**Pseudomonas putida KT2440 isoprenol strain with CRISPRi of PP_0813, PP_0815 and PP_1317**

The strain carries a CRISPR interference guide array that represses three host genes in a Pseudomonas putida KT2440 background engineered to produce isoprenol. PP_0813 and PP_0815 encode subunits of the cytochrome bo3 ubiquinol oxidase, and PP_1317 was chosen by the study's design process. Whole-cell proteomes were compared with the control strain by label-free mass spectrometry.

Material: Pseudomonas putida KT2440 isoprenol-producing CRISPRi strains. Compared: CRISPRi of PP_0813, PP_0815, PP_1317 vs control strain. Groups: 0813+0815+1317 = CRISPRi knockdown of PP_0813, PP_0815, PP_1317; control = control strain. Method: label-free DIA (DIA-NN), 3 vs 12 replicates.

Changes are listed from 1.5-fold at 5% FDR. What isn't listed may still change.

Of 1761 proteins tested, 49 were higher and 73 lower in “0813+0815+1317” than in “control”.

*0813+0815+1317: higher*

| gene | protein | factor | consistent replicates |
| --- | --- | --- | --- |
| phnW | 2-aminoethylphosphonate--pyruvate transaminase | 7.5x | 3/3 |
| PP_2006 | Protein OrfX2/OrfX3/P47 domain-containing protein | 6.4x | 3/3 |
| phnX | Phosphonoacetaldehyde hydrolase | 5.6x | 3/3 |
| PP_0711 | Hydrolase, isochorismatase family | 5.3x | 3/3 |
| PP_3441 | Uncharacterized protein | 5.1x | 3/3 |
| PP_2794 | Oxidoreductase, short chain dehydrogenase/reductase family | 4.8x | 3/3 |
| PP_0765 | Adhesin | 4.6x | 3/3 |
| PP_2793 | Acyl-CoA dehydrogenase family protein | 4.3x | 3/3 |
| PP_1486 | Polyamine ABC transporter, periplasmic polyamine-binding protein | 3.6x | 3/3 |
| gcvP2 | Glycine dehydrogenase (decarboxylating) 2 | 3.6x | 3/3 |
| PP_3316 | Chaperone-associated ATPase, putative | 3.6x | 3/3 |
| PP_3629 | PhnB-like domain-containing protein | 3.5x | 3/3 |
| proC-1 | Pyrroline-5-carboxylate reductase | 3.5x | 3/3 |
| PP_4863 | Branched-chain amino acid ABC transporter, ATP-binding protein | 3.5x | 3/3 |
| PP_2792 | DUF6285 domain-containing protein | 3.4x | 3/3 |
| PP_3126 | Polysaccharide export protein, putative | 3.3x | 3/3 |
| fusB | Elongation factor G 2 | 3.3x | 3/3 |
| PP_5391 | Uncharacterized protein | 3.2x | 3/3 |
| PP_0766 | DUF1329 domain-containing protein | 3.1x | 3/3 |
| PP_3754 | Beta-ketothiolase | 3x | 3/3 |
| PP_2536 | Glutathione S-transferase family protein | 2.9x | 3/3 |
| PP_1184 | Dienelactone hydrolase family protein | 2.9x | 3/3 |
| PP_4448 | Helicase HerA central domain-containing protein | 2.8x | 3/3 |
| PP_3707 | DUF6602 domain-containing protein | 2.8x | 3/3 |
| PP_4657 | Metallopeptidase, zinc binding | 2.7x | 3/3 |
| PP_0412 | Polyamine ABC transporter, periplasmic polyamine-binding protein | 2.7x | 3/3 |
| PP_2791 | Aminoglycoside phosphotransferase | 2.6x | 3/3 |
| PP_0742 | Renalase | 2.5x | 3/3 |
| PP_3431 | ThiJ/PfpI family protein | 2.5x | 3/3 |
| arcC | Carbamate kinase | 2.4x | 3/3 |
| PP_1014 | Aldose-ketose isomerase | 2.4x | 3/3 |
| PP_1816 | Alcohol dehydrogenase, zinc-containing | 2.2x | 3/3 |
| PP_4923 | Outer membrane efflux protein | 2.2x | 3/3 |
| PP_2292 | Uncharacterized protein | 2.1x | 3/3 |
| arcA | Arginine deiminase | 2x | 3/3 |
| ansB | Glutaminase-asparaginase | 1.9x | 3/3 |
| PP_0888 | Response regulator | 1.9x | 3/3 |
| PP_4315 | Phenazine biosynthesis protein, PhzF family | 1.8x | 3/3 |
| acnA | Aconitate hydratase | 1.8x | 3/3 |
| PP_3839 | Alcohol dehydrogenase, zinc-containing | 1.8x | 3/3 |
| PP_4305 | Periplasmic thiosulfate-binding protein | 1.8x | 3/3 |
| ppnP | Pyrimidine/purine nucleoside phosphorylase | 1.8x | 3/3 |
| mqo2 | Probable malate:quinone oxidoreductase 2 | 1.7x | 3/3 |
| PP_1157 | Acetolactate synthase, catabolic, putative | 1.7x | 3/3 |
| PP_0957 | Arabinose 5-phosphate isomerase | 1.7x | 3/3 |
| PP_0545 | Aldehyde dehydrogenase family protein | 1.6x | 3/3 |
| tolC | Agglutination protein | 1.5x | 3/3 |
| katG | Catalase-peroxidase | 1.5x | 3/3 |
| arcB | Ornithine carbamoyltransferase, catabolic | 1.5x | 3/3 |

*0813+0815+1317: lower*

| gene | protein name | factor | consistent replicates |
| --- | --- | --- | --- |
| gcvP1 | Glycine dehydrogenase (decarboxylating) 1 | 7.4x | 3/3 |
| PP_0154 | Acetyl-CoA hydrolase/transferase family protein | 4.9x | 3/3 |
| petB | Cytochrome b | 4.6x | 2/2 |
| PP_4377 | Flagellin FlaG, putative | 4.3x | 3/3 |
| dadA2 | D-amino acid dehydrogenase 2 | 3.8x | 3/3 |
| PP_2666 | Rhodanese domain-containing protein | 3.5x | 3/3 |
| PP_1992 | Semialdehyde dehydrogenase family protein | 3.2x | 3/3 |
| PP_0085 | DUF883 domain-containing protein | 2.9x | 3/3 |
| petA | Ubiquinol-cytochrome c reductase iron-sulfur subunit | 2.9x | 3/3 |
| mmsA-1 | Methylmalonate-semialdehyde dehydrogenase | 2.8x | 3/3 |
| hrpA | ATP-dependent helicase HrpA | 2.6x | 3/3 |
| PP_1017 | Sugar ABC transporter, permease protein | 2.5x | 3/3 |
| PP_4151 | Excisionase domain protein | 2.3x | 3/3 |
| ydiJ | D-2-hydroxyglutarate dehydrogenase | 2.2x | 3/3 |
| sucC | Succinate--CoA ligase [ADP-forming] subunit beta | 2.1x | 3/3 |
| cyoA | Cytochrome o ubiquinol oxidase, subunit II | 2.1x | 3/3 |
| PP_2936 | ABC transporter, ATP-binding protein | 2.1x | 3/3 |
| rplV | Large ribosomal subunit protein uL22 | 2.1x | 3/3 |
| oprB-1 | Porin B | 2.1x | 3/3 |
| phoQ | Histidine kinase | 2x | 3/3 |
| rpsJ | Small ribosomal subunit protein uS10 | 2x | 3/3 |
| PP_3901 | DUF1654 domain-containing protein | 2x | 3/3 |
| PP_1018 | Sugar ABC transporter, ATP-binding subunit | 1.9x | 3/3 |
| kgdB | Dihydrolipoyllysine-residue succinyltransferase component of 2-oxoglutarate dehydrogenase complex | 1.9x | 3/3 |
| rpmB | Large ribosomal subunit protein bL28 | 1.9x | 3/3 |
| rplQ | Large ribosomal subunit protein bL17 | 1.9x | 3/3 |
| rplR | Large ribosomal subunit protein uL18 | 1.9x | 3/3 |
| kguK | 2-ketogluconate kinase | 1.9x | 3/3 |
| rpsT | Small ribosomal subunit protein bS20 | 1.9x | 3/3 |
| valS | Valine--tRNA ligase | 1.9x | 3/3 |
| PP_1016 | Sugar ABC transporter, permease protein | 1.8x | 3/3 |
| rpsK | Small ribosomal subunit protein uS11 | 1.8x | 3/3 |
| PP_2059 | UPF0337 protein PP_2059 | 1.8x | 3/3 |
| iscU | Iron-sulfur cluster assembly scaffold protein IscU | 1.8x | 3/3 |
| PP_1502 | OmpA family protein | 1.8x | 3/3 |
| rplK | Large ribosomal subunit protein uL11 | 1.8x | 3/3 |
| hupA | DNA-binding protein HU-alpha | 1.8x | 3/3 |
| rpmF | Large ribosomal subunit protein bL32 | 1.8x | 3/3 |
| sucD | Succinyl-CoA ligase | 1.7x | 3/3 |
| deaD | ATP-dependent RNA helicase DeaD | 1.7x | 3/3 |
| kgdA | 2-oxoglutarate dehydrogenase, E1 component | 1.7x | 3/3 |
| rpsN | Small ribosomal subunit protein uS14 | 1.7x | 3/3 |
| lpdG | Dihydrolipoyl dehydrogenase | 1.7x | 3/3 |
| rplB | Large ribosomal subunit protein uL2 | 1.7x | 3/3 |
| PP_5183 | Glutamine synthetase, putative | 1.7x | 3/3 |
| PP_0837 | Regulator of flagellation | 1.7x | 3/3 |
| rplW | Large ribosomal subunit protein uL23 | 1.7x | 3/3 |
| rplX | Large ribosomal subunit protein uL24 | 1.7x | 3/3 |
| rplS | Large ribosomal subunit protein bL19 | 1.7x | 3/3 |
| rplO | Large ribosomal subunit protein uL15 | 1.7x | 3/3 |
| rplC | Large ribosomal subunit protein uL3 | 1.6x | 3/3 |
| rplU | Large ribosomal subunit protein bL21 | 1.6x | 3/3 |
| rpmI | Large ribosomal subunit protein bL35 | 1.6x | 3/3 |
| rplA | Large ribosomal subunit protein uL1 | 1.6x | 3/3 |
| kguD | 2-ketogluconate 6-phosphate reductase | 1.6x | 3/3 |
| PP_1099 | Cold-shock domain family protein | 1.6x | 3/3 |
| rplF | Large ribosomal subunit protein uL6 | 1.6x | 3/3 |
| glcB | Malate synthase G | 1.6x | 3/3 |
| rpsP | Small ribosomal subunit protein bS16 | 1.6x | 3/3 |
| rpsL | Small ribosomal subunit protein uS12 | 1.6x | 3/3 |
| rpsO | Small ribosomal subunit protein uS15 | 1.6x | 3/3 |
| glpK | Glycerol kinase | 1.6x | 3/3 |
| rplI | Large ribosomal subunit protein bL9 | 1.6x | 3/3 |
| gyrB | DNA gyrase subunit B | 1.6x | 3/3 |
| rpsI | Small ribosomal subunit protein uS9 | 1.6x | 3/3 |
| rplL | Large ribosomal subunit protein bL12 | 1.5x | 3/3 |
| rpmG | Large ribosomal subunit protein bL33 | 1.5x | 3/3 |
| gltB | Glutamate synthase, large subunit | 1.5x | 3/3 |
| rpsH | Small ribosomal subunit protein uS8 | 1.5x | 3/3 |
| oadA | Oxaloacetate decarboxylase, alpha subunit | 1.5x | 3/3 |
| rpsG | Small ribosomal subunit protein uS7 | 1.5x | 3/3 |
| PP_2131 | ABC transporter, ATP-binding protein | 1.5x | 3/3 |
| rplD | Large ribosomal subunit protein uL4 | 1.5x | 3/3 |

The phosphonate-degrading enzymes PhnW and PhnX are among the largest increases. The cytochrome bc1 subunits PetA and PetB and CyoA are lower. Many ribosomal proteins fall modestly, which may reflect slower growth.